## Rattus norvegicus Tars, Threonine--tRNA ligase, cytoplasmic

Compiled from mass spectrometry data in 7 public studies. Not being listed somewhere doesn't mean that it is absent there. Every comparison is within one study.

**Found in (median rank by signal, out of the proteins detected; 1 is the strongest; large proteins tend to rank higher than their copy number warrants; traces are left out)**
  neurointermediate lobe of pituitary — #500 of 7400 (2 studies, 500 to 510)
  spermatocytes — #660 of 4300 (1 study)
  spermatids — #660 of 4200 (1 study)
  thymus — #680 of 3800 (1 study)
  Sertoli cells — #780 of 4400 (1 study)
  liver microtissues — #540 of 880 (1 study)
  heart left ventricle — #1400 of 3300 (1 study)

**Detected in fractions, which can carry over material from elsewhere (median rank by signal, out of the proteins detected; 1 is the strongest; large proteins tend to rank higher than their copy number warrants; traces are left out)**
  L6 myoblasts, membranes — #740 of 6200 (1 study)